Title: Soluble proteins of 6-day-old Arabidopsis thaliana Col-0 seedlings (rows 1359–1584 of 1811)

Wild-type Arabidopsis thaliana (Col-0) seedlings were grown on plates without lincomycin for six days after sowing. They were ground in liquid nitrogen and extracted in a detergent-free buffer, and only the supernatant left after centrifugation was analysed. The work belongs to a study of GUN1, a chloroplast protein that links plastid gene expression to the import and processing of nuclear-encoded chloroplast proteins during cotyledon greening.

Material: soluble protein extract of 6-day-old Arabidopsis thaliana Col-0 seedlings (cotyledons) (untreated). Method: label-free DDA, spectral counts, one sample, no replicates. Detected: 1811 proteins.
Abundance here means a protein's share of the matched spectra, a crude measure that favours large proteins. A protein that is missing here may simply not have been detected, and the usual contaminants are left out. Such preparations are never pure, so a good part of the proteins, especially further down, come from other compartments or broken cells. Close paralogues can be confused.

1359. SEC13A (Protein transport protein SEC13 homolog A): 0.021%, annotated in: Golgi and endoplasmic reticulum
1360. SKP1A (SKP1-like protein 1A): 0.021%, annotated in: nucleus and cytoplasm
1361. GAPA2 (Glyceraldehyde-3-phosphate dehydrogenase GAPA2, chloroplastic): 0.021%, annotated in: plastid and chloroplast
1362. HDT2 (Histone deacetylase HDT2): 0.021%, annotated in: nucleus and nucleolus
1363. SAD2 (Importin beta-like SAD2): 0.021%, annotated in: cytoplasm and nucleus
1364. At1g05350 (Ubiquitin-like modifier-activating enzyme 5): 0.021%
1365. AT9943_LOCUS21613 (indole-3-glycerol-phosphate synthase): 0.021%
1366. rpl20 (Large ribosomal subunit protein bL20c): 0.021%, annotated in: plastid and chloroplast
1367. At5g01300 (PEBP (Phosphatidylethanolamine-binding protein) family protein): 0.021%
1368. CHLM (Magnesium protoporphyrin IX methyltransferase, chloroplastic): 0.016%, annotated in: plastid and chloroplast
1369. FKFBP (6-phosphofructo-2-kinase/fructose-2,6-bisphosphatase): 0.016%, annotated in: membrane and cytoplasm
1370. At1g43190 (Polypyrimidine tract-binding protein homolog 3): 0.016%, annotated in: nucleus
1371. STIC2 (Nucleoid-associated protein At2g24020, chloroplastic): 0.016%, annotated in: plastid and chloroplast
1372. At1g32160 (At1g32160/F3C3_6): 0.016%
1373. RPS2B (Small ribosomal subunit protein uS5y/uS5u/uS5v): 0.016%
1374. ROQH (NAD(P)-binding Rossmann-fold superfamily protein): 0.016%
1375. GAPC1 (Glyceraldehyde-3-phosphate dehydrogenase GAPC1, cytosolic): 0.016%, annotated in: cytoplasm and nucleus
1376. WHY3 (Single-stranded DNA-binding protein WHY3, chloroplastic): 0.016%, annotated in: plastid and chloroplast
1377. BGLC1 (Glycosyl hydrolase family protein): 0.016%
1378. RS41 (Serine/arginine-rich splicing factor RS41): 0.016%, annotated in: nucleus
1379. CBSX2 (CBS domain-containing protein CBSX2, chloroplastic): 0.016%, annotated in: plastid and chloroplast
1380. VDE1 (Violaxanthin de-epoxidase, chloroplastic): 0.016%, annotated in: plastid and chloroplast
1381. FMT (Clustered mitochondria protein): 0.016%, annotated in: cytoplasm
1382. PDF1B (Peptide deformylase 1B, chloroplastic/mitochondrial): 0.016%, annotated in: plastid and chloroplast
1383. At4g33500 (Probable protein phosphatase 2C 62): 0.016%
1384. At1g02150 (Pentatricopeptide repeat-containing protein At1g02150): 0.016%
1385. RAD52-2 (DNA repair RAD52-like protein 2, chloroplastic): 0.016%, annotated in: plastid and chloroplast
1386. ADF3 (Actin-depolymerizing factor 3): 0.016%, annotated in: cytoplasm and cytoskeleton
1387. MURE (UDP-N-acetylmuramoyl-L-alanyl-D-glutamate--2,6-diaminopimelate ligase MurE homolog, chloroplastic): 0.016%, annotated in: plastid and chloroplast
1388. SCPL20 (Serine carboxypeptidase-like 20): 0.016%, annotated in: secreted
1389. At2g24580 (Probable sarcosine oxidase): 0.016%
1390. PRR2 (Pinoresinol reductase 2): 0.016%
1391. rps11 (Small ribosomal subunit protein uS11c): 0.016%, annotated in: plastid and chloroplast
1392. rpoC1 (DNA-directed RNA polymerase subunit beta'): 0.016%, annotated in: plastid and chloroplast
1393. At3g05180 (GDSL esterase/lipase At3g05180): 0.016%, annotated in: secreted
1394. AN1_LOCUS12105 (SET domain-containing protein): 0.016%
1395. GET3B (ATPase GET3B): 0.016%, annotated in: plastid and chloroplast
1396. MCCB (Methylcrotonoyl-CoA carboxylase beta chain, mitochondrial): 0.016%, annotated in: mitochondrion
1397. EMB2761 (Threonine--tRNA ligase, chloroplastic/mitochondrial 2): 0.016%, annotated in: plastid and chloroplast
1398. WHY1 (Single-stranded DNA-binding protein WHY1, chloroplastic): 0.016%, annotated in: plastid and chloroplast
1399. RPS10 (Small ribosomal subunit protein uS10c): 0.016%, annotated in: plastid and chloroplast
1400. clpP1 (Chloroplastic ATP-dependent Clp protease proteolytic subunit 1): 0.016%, annotated in: plastid and chloroplast
1401. CYS4 (Cysteine proteinase inhibitor 4): 0.016%, annotated in: secreted
1402. GRXC4 (Glutaredoxin-C4): 0.016%, annotated in: cytoplasm
1403. SMD3B (Small nuclear ribonucleoprotein SmD3b): 0.016%, annotated in: cytoplasm and cytosol
1404. BAM2 (Beta-amylase 2, chloroplastic): 0.016%, annotated in: plastid and chloroplast
1405. PTEN2A (Phosphatidylinositol 3,4,5-trisphosphate 3-phosphatase and protein-tyrosine-phosphatase PTEN2A): 0.016%
1406. RPL10C (Large ribosomal subunit protein uL16x): 0.016%
1407. CSN1 (COP9 signalosome complex subunit 1): 0.016%, annotated in: cytoplasm and nucleus
1408. FYPP1 (Phytochrome-associated serine/threonine-protein phosphatase 1): 0.016%, annotated in: cytoplasm
1409. At3g15360 (Thioredoxin M4, chloroplastic): 0.016%, annotated in: plastid and chloroplast
1410. At4g29670 (Thioredoxin-like 2-2, chloroplastic): 0.016%, annotated in: plastid and chloroplast
1411. APG3 (Peptide chain release factor APG3, chloroplastic): 0.016%, annotated in: plastid and chloroplast
1412. AGD2 (Probable aldo-keto reductase 2): 0.016%
1413. YBEY (Endoribonuclease YBEY, chloroplastic): 0.016%, annotated in: plastid and chloroplast
1414. RPN9A (26S proteasome non-ATPase regulatory subunit 13 homolog A): 0.016%
1415. AXX17_At2g17780 (3-hydroxyacyl-[acyl-carrier-protein] dehydratase): 0.016%
1416. AN1_LOCUS22807 (Phospholipase/carboxylesterase/thioesterase domain-containing protein): 0.016%
1417. CLC2 (Clathrin light chain 2): 0.016%, annotated in: cell membrane and cytoplasmic vesicle membrane
1418. CP12-1 (Calvin cycle protein CP12-1, chloroplastic): 0.016%, annotated in: plastid and chloroplast
1419. MSRB2 (Peptide methionine sulfoxide reductase B2, chloroplastic): 0.016%, annotated in: plastid and chloroplast
1420. At5g18400 (Anamorsin homolog): 0.016%, annotated in: cytoplasm and mitochondrion
1421. At3g46100 (Histidine--tRNA ligase, chloroplastic/mitochondrial): 0.016%, annotated in: plastid and chloroplast
1422. RACK1C (Small ribosomal subunit protein RACK1x): 0.016%
1423. AN1_LOCUS26753 (fructose-bisphosphatase): 0.016%
1424. LEC (Lectin-like protein LEC): 0.016%, annotated in: secreted and extracellular space
1425. RHM2 (Trifunctional UDP-glucose 4,6-dehydratase/UDP-4-keto-6-deoxy-D-glucose 3,5-epimerase/UDP-4-keto-L-rhamnose-reductase RHM2): 0.016%
1426. ISPD (2-C-methyl-D-erythritol 4-phosphate cytidylyltransferase, chloroplastic): 0.016%, annotated in: plastid and chloroplast
1427. CSP4 (Cold shock domain-containing protein 4): 0.016%, annotated in: cytoplasm and nucleus
1428. ELF5A-3 (Eukaryotic translation initiation factor 5A-3): 0.016%
1429. At4g28440 (Uncharacterized protein At4g28440): 0.016%
1430. UEV1D (Ubiquitin-conjugating enzyme E2 variant 1D): 0.016%
1431. CTPA2 (Carboxyl-terminal-processing peptidase 2, chloroplastic): 0.016%, annotated in: plastid and chloroplast
1432. PPD1 (PsbP domain-containing protein 1, chloroplastic): 0.016%, annotated in: plastid and chloroplast
1433. GSTL2 (Glutathione S-transferase L2, chloroplastic): 0.016%, annotated in: plastid and chloroplast
1434. RPS31 (Small ribosomal subunit protein bTHXc): 0.016%, annotated in: plastid and chloroplast
1435. MJB21.15 (Maf-like protein): 0.016%
1436. AXX17_At1g22400 (Thioredoxin domain-containing protein): 0.016%
1437. FKBP16-3 (Peptidyl-prolyl cis-trans isomerase FKBP16-3, chloroplastic): 0.016%, annotated in: plastid and chloroplast
1438. At1g07040 (2-oxoadipate dioxygenase/decarboxylase, chloroplastic): 0.016%, annotated in: plastid and chloroplast
1439. CBSCBS2 (SNF1-related protein kinase regulatory subunit gamma-1-like): 0.016%
1440. LAP3 (Leucine aminopeptidase 3, chloroplastic): 0.016%, annotated in: plastid and chloroplast
1441. GGCT2;3 (Gamma-glutamylcyclotransferase 2-3): 0.016%, annotated in: cytoplasm
1442. RPL7AB (Large ribosomal subunit protein eL8y): 0.016%
1443. AN1_LOCUS24732 (Haloacid dehalogenase-like hydrolase (HAD) superfamily protein): 0.016%
1444. MGL (Methionine gamma-lyase): 0.016%, annotated in: cytoplasm
1445. LON1 (Lon protease homolog 1, mitochondrial): 0.016%, annotated in: mitochondrion
1446. CYP19-2 (Peptidyl-prolyl cis-trans isomerase CYP19-2): 0.016%, annotated in: cytoplasm
1447. AT9943_LOCUS18402 ((thale cress) hypothetical protein): 0.016%
1448. dl4895c (Uncharacterized protein AT4g17720): 0.016%
1449. atpE (ATP synthase epsilon chain, chloroplastic): 0.016%, annotated in: plastid and chloroplast
1450. UBC9 (SUMO-conjugating enzyme UBC9): 0.016%
1451. CLPR4 (ATP-dependent Clp protease proteolytic subunit-related protein 4, chloroplastic): 0.016%, annotated in: plastid and chloroplast
1452. RPP0C (Large ribosomal subunit protein uL10x): 0.016%
1453. CPN10-2 (10 kDa chaperonin 2, chloroplastic): 0.016%, annotated in: plastid and chloroplast
1454. At3g49470 (Nascent polypeptide-associated complex subunit alpha-like protein 2): 0.016%
1455. VIPP1 (Membrane-associated protein VIPP1, chloroplastic): 0.016%, annotated in: plastid and chloroplast
1456. STR16 (Thiosulfate sulfurtransferase 16, chloroplastic): 0.016%, annotated in: plastid and chloroplast
1457. At1g06650 (1-aminocyclopropane-1-carboxylate oxidase homolog 3): 0.016%
1458. At1g35420 (Carboxymethylenebutenolidase homolog): 0.016%
1459. At1g66530 (Arginine--tRNA ligase, cytoplasmic): 0.016%, annotated in: cytoplasm and cytosol
1460. T5P19_110 (GroES-like zinc-binding alcohol dehydrogenase family protein): 0.016%
1461. AT9943_LOCUS3214 ((thale cress) hypothetical protein): 0.016%
1462. PKP3 (Plastidial pyruvate kinase 3, chloroplastic): 0.016%, annotated in: plastid and chloroplast
1463. AT9943_LOCUS8433 ((thale cress) hypothetical protein): 0.016%
1464. PER17 (Peroxidase 17): 0.016%, annotated in: secreted and vacuole
1465. LA1 (La protein 1): 0.016%, annotated in: nucleus and nucleoplasm
1466. SCP2 (Sterol carrier protein 2): 0.016%, annotated in: peroxisome
1467. GLY3 (Persulfide dioxygenase ETHE1 homolog, mitochondrial): 0.016%, annotated in: mitochondrion
1468. TPLATE (Protein TPLATE): 0.016%, annotated in: cytoplasm and cytoskeleton
1469. SAR1A (Small COPII coat GTPase SAR1A): 0.016%, annotated in: endoplasmic reticulum and Golgi
1470. RPN13 (26S proteasome regulatory subunit RPN13): 0.016%, annotated in: cytoplasm and nucleus
1471. At5g56260 (Putative 4-hydroxy-4-methyl-2-oxoglutarate aldolase 3): 0.016%
1472. MPK6 (Mitogen-activated protein kinase 6): 0.016%, annotated in: cytoplasm and nucleus
1473. PGDH2 (D-3-phosphoglycerate dehydrogenase 2, chloroplastic): 0.016%, annotated in: plastid and chloroplast
1474. AXX17_At1g23540 (Phospho-2-dehydro-3-deoxyheptonate aldolase): 0.016%
1475. MBD10 (Methyl-CpG-binding domain-containing protein 10): 0.016%, annotated in: nucleus
1476. SUS1 (Sucrose synthase 1): 0.016%
1477. At3g15260 (Probable protein phosphatase 2C 39): 0.016%
1478. BOB1 (Protein BOBBER 1): 0.016%, annotated in: cytoplasm and cytoplasmic granule
1479. AXR1 (NEDD8-activating enzyme E1 regulatory subunit AXR1): 0.016%, annotated in: nucleus
1480. At3g03980 (NADPH-dependent aldehyde reductase-like protein, chloroplastic): 0.016%, annotated in: plastid and chloroplast
1481. ASA1 (Anthranilate synthase alpha subunit 1, chloroplastic): 0.016%, annotated in: plastid and chloroplast
1482. ENODL19 (Early nodulin-like protein 19): 0.016%
1483. BETAC-AD (Beta-adaptin-like protein C): 0.016%, annotated in: Golgi and cytoplasmic vesicle
1484. GSTZ1 (Glutathione S-transferase Z1): 0.016%, annotated in: cytoplasm and cytosol
1485. At1g23130 (Bet v I/Major latex protein domain-containing protein): 0.016%
1486. PER57 (Peroxidase 57): 0.016%, annotated in: secreted
1487. At5g12410 (At5g12410): 0.016%
1488. DRT102 (DNA damage-repair/toleration protein DRT102): 0.016%
1489. PIRL9 (Plant intracellular Ras-group-related LRR protein 9): 0.016%
1490. A0A7G2E6X0 (DIS3-like exonuclease 2): 0.016%
1491. NTF2 (Nuclear transport factor 2): 0.016%, annotated in: cytoplasm and nucleus
1492. At1g11930 (Pyridoxal phosphate homeostasis protein): 0.016%
1493. MOJ9.20 (Eukaryotic aspartyl protease family protein): 0.016%
1494. FAD-OXR (Berberine bridge enzyme-like 22): 0.016%, annotated in: secreted and cell wall
1495. AN1_LOCUS23169 ((thale cress) hypothetical protein): 0.016%
1496. RGGC (RGG repeats nuclear RNA binding protein C): 0.016%, annotated in: nucleus and cytoplasm
1497. HSP70-16 (Heat shock 70 kDa protein 16): 0.016%
1498. T20H2.2 (T20H2.2 protein): 0.016%
1499. RANGAP1 (RAN GTPase-activating protein 1): 0.016%, annotated in: cytoplasm and nucleus
1500. FOLD4 (Bifunctional protein FolD 4, chloroplastic): 0.016%, annotated in: plastid and chloroplast
1501. At1g22440 (Alcohol dehydrogenase-like 2): 0.016%, annotated in: cytoplasm
1502. PFP-BETA2 (Pyrophosphate--fructose 6-phosphate 1-phosphotransferase subunit beta 2): 0.016%, annotated in: cytoplasm
1503. At5g16730 (WEB family protein At5g16730, chloroplastic): 0.016%, annotated in: plastid and chloroplast
1504. HHT1 (Omega-hydroxypalmitate O-feruloyl transferase): 0.016%
1505. RBP45A (Polyadenylate-binding protein RBP45A): 0.016%, annotated in: nucleus
1506. ADT2 (Arogenate dehydratase/prephenate dehydratase 2, chloroplastic): 0.016%, annotated in: plastid and chloroplast
1507. C24_LOCUS12424 (CTP synthase): 0.016%
1508. TOPP2 (Serine/threonine-protein phosphatase PP1 isozyme 2): 0.016%, annotated in: nucleus and cytoplasm
1509. CRA1 (12S seed storage protein CRA1): 0.016%, annotated in: protein storage vacuole
1510. CSP1 (Cold shock protein 1): 0.016%, annotated in: nucleus and cytoplasm
1511. NAPRT2 (Nicotinate phosphoribosyltransferase 2): 0.016%
1512. UBP13 (Ubiquitin C-terminal hydrolase 13): 0.016%
1513. At1g31730 (AP-4 complex subunit epsilon): 0.016%, annotated in: Golgi and membrane
1514. PMRT15 (Protein arginine N-methyltransferase 1.5): 0.016%, annotated in: cytoplasm
1515. DJ1D (Protein DJ-1 homolog D): 0.016%
1516. At2g26230 (Uricase): 0.016%, annotated in: peroxisome
1517. LACS4 (Long chain acyl-CoA synthetase 4): 0.016%
1518. PER34 (Peroxidase 34): 0.016%, annotated in: secreted and vacuole
1519. PDX13 (Pyridoxal 5'-phosphate synthase subunit PDX1.3): 0.016%, annotated in: cytoplasm and cell membrane
1520. At4g20830 (Berberine bridge enzyme-like 19): 0.016%, annotated in: secreted and cell wall
1521. At3g53560 (Uncharacterized protein): 0.016%
1522. FLS1 (Flavonol synthase/flavanone 3-hydroxylase): 0.016%, annotated in: cytoplasm and nucleus
1523. ANN4 (Annexin D4): 0.016%
1524. G6PD5 (Glucose-6-phosphate 1-dehydrogenase 5, cytoplasmic): 0.016%, annotated in: cytoplasm and cytosol
1525. GLCNAC1PUT1 (UDP-N-acetylglucosamine diphosphorylase 1): 0.016%
1526. ABCI8 (Iron-sulfur cluster assembly SufBD family protein ABCI8, chloroplastic): 0.016%, annotated in: plastid and chloroplast
1527. G6PD3 (Glucose-6-phosphate 1-dehydrogenase 3, chloroplastic): 0.016%, annotated in: plastid and chloroplast
1528. At5g27450 (Mevalonate kinase): 0.016%, annotated in: cytoplasm
1529. GH3.15 (Indole-3-acetic acid-amido synthetase GH3.15): 0.016%
1530. At3g28290 (UPF0496 protein At3g28290): 0.016%, annotated in: membrane
1531. MRH10.6 (Gb|AAD20086.1): 0.016%
1532. ECHIA (Probable enoyl-CoA hydratase 1, peroxisomal): 0.016%, annotated in: peroxisome
1533. PGM (Phosphoglycerate mutase-like protein): 0.016%
1534. PAL2 (Phenylalanine ammonia-lyase 2): 0.016%, annotated in: cytoplasm
1535. RDH2 (3-mercaptopyruvate sulfurtransferase): 0.016%
1536. HINT1 (Adenylylsulfatase HINT1): 0.016%, annotated in: peroxisome and plastid
1537. UEV1C (Ubiquitin-conjugating enzyme E2 variant 1C): 0.016%
1538. ABCF4 (ABC transporter F family member 4): 0.016%
1539. CRT1 (Calreticulin-1): 0.016%, annotated in: endoplasmic reticulum
1540. ACBP6 (Acyl-CoA-binding domain-containing protein 6): 0.016%, annotated in: cytoplasm and cell membrane
1541. GRXC2 (Glutaredoxin-C2): 0.016%, annotated in: cytoplasm
1542. MAH20.13 (Pyruvate kinase): 0.016%
1543. PYD3 (Beta-ureidopropionase): 0.016%, annotated in: cytoplasm
1544. AN1_LOCUS22249 (TOG domain-containing protein): 0.016%
1545. NUDT1 (Nudix hydrolase 1): 0.016%, annotated in: cytoplasm
1546. T11I11.160 (AT4g34920/F11I11_160): 0.016%
1547. GRH1 (GRR1-like protein 1): 0.016%, annotated in: nucleus
1548. LOG8 (Cytokinin riboside 5'-monophosphate phosphoribohydrolase LOG8): 0.016%, annotated in: cytoplasm and nucleus
1549. FPGS1 (Folylpolyglutamate synthase): 0.016%, annotated in: plastid and chloroplast
1550. RIBA2 (Monofunctional riboflavin biosynthesis protein RIBA 2, chloroplastic): 0.016%, annotated in: plastid and chloroplast
1551. DJ1B (Protein DJ-1 homolog B): 0.016%, annotated in: plastid and chloroplast
1552. At2g35440 (Catalytic/ hydrolase): 0.016%
1553. A0A178UTU2 (Metalloenzyme domain-containing protein): 0.016%
1554. PARP3 (Protein ADP-ribosyltransferase PARP3): 0.016%, annotated in: nucleus
1555. ARP4 (Actin-related protein 4): 0.016%, annotated in: nucleus and cytoplasm
1556. At1g24360 (3-oxoacyl-[acyl-carrier-protein] reductase, chloroplastic): 0.016%, annotated in: plastid and chloroplast
1557. AXX17_At3g25100 (Dienelactone hydrolase domain-containing protein): 0.016%
1558. TRS120 (Trafficking protein particle complex II-specific subunit 120 homolog): 0.016%, annotated in: Golgi and early endosome
1559. AT9943_LOCUS350 (ubiquitinyl hydrolase 1): 0.016%
1560. AXX17_At3g49250 (Dentin sialophosphoprotein-like protein): 0.016%
1561. AN1_LOCUS6637 (DNA/RNA-binding protein Alba-like domain-containing protein): 0.016%
1562. NRP2 (NAP1-related protein 2): 0.016%, annotated in: cytoplasm and nucleus
1563. F17A17.6 (thiohydroximate-O-sulfate sulfate/sulfur-lyase (nitrile-forming)): 0.016%
1564. At5g01210 (AT5g01210/F7J8_190): 0.016%
1565. GLX2-4 (Probable hydroxyacylglutathione hydrolase 2, chloroplastic): 0.016%, annotated in: plastid and chloroplast
1566. AXX17_At2g19460 (5'-deoxynucleotidase): 0.012%
1567. U2A' (U2 small nuclear ribonucleoprotein A'): 0.012%, annotated in: nucleus
1568. AGP31 (Non-classical arabinogalactan protein 31): 0.012%, annotated in: secreted and cell wall
1569. At4g13720 (Inosine triphosphate pyrophosphatase): 0.012%, annotated in: cytoplasm
1570. AT9943_LOCUS6357 ((thale cress) hypothetical protein): 0.012%
1571. At5g39080 (Uncharacterized protein): 0.012%
1572. CRC (12S seed storage protein CRC): 0.012%, annotated in: protein storage vacuole
1573. MOCS2 (Molybdopterin synthase catalytic subunit): 0.012%, annotated in: cytoplasm
1574. GH3.6 (Indole-3-acetic acid-amido synthetase GH3.6): 0.012%
1575. HOZ (Non-canonical heme oxygenase HOZ, chloroplastic): 0.012%, annotated in: plastid and chloroplast
1576. At5g66470 (GTPase ERA-like, chloroplastic): 0.012%, annotated in: plastid and chloroplast
1577. CAT1 (Catalase-1): 0.012%, annotated in: cytoplasm
1578. AXX17_At4g16130 (Glycosyltransferase): 0.012%
1579. BAM3 (Beta-amylase 3, chloroplastic): 0.012%, annotated in: plastid and chloroplast
1580. MPPbeta (Probable mitochondrial-processing peptidase subunit beta, mitochondrial): 0.012%, annotated in: mitochondrion
1581. FLN1 (Fructokinase-like 1, chloroplastic): 0.012%, annotated in: plastid and chloroplast
1582. MAP65-1 (65-kDa microtubule-associated protein 1): 0.012%, annotated in: nucleus and cytoplasm
1583. At1g07660 (Histone H4): 0.012%, annotated in: nucleus and chromosome
1584. GSTT1 (Glutathione S-transferase T1): 0.012%, annotated in: nucleus and peroxisome